## Os04g0445200 Os04g0445200 protein, Oryza sativa [Q0JCX3]

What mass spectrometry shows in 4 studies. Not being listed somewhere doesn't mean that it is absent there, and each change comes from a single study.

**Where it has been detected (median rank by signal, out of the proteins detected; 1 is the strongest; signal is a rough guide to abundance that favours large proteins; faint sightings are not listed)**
* seedling: no. 600 of 4200 (1 study)
* shoot: no. 1200 of 4300 (1 study)
* leaf: no. 1900 of 6800 (2 studies, 830 to 3100)
* shoot (Oryza sativa with Rhizoctonia solani): no. 1600 of 4300 (1 study)